Title: anmt-3 – Amine N-MethylTransferase in Caenorhabditis elegans

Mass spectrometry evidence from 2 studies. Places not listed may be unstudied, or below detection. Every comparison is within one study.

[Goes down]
- whole L1 larvae of Caenorhabditis elegans (wild type N2); UV-B (60 mJ/cm2, 6 h) vs mock treatment: 4.9× (n=5)
- whole L1 larvae of Caenorhabditis elegans lin-52(n771) mutants; UV-B (60 mJ/cm2, 6 h) vs mock treatment: 5.1× (n=5)
- whole Caenorhabditis elegans worms; ufd-3 mutant vs wild type: 1.7× (n=3)